## VIT_18s0001g12830, mannan endo-1,4-beta-mannosidase, Vitis vinifera

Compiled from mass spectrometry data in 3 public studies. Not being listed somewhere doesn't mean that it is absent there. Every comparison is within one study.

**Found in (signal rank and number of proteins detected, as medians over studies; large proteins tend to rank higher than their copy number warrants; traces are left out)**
  berry skin (Vitis vinifera with Vitis labrusca) | no. 160 of 820 (1 study)
  berry skin | no. 190 of 1000 (1 study)
  berry skin (Vitis vinifera with Vitis berlandieri with Vitis riparia) | no. 300 of 1000 (1 study)
  leaf petiole | no. 1400 of 3900 (1 study)
  leaf petiole (Vitis vinifera with Grapevine red blotch virus) | no. 1900 of 4000 (1 study)

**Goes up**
  veraison vs pre-veraison, in berry mesocarp of Niagara Rosada grapevine: 60× (n=3)
  post-veraison vs pre-veraison, in berry mesocarp of Niagara Rosada grapevine: 51× (n=3)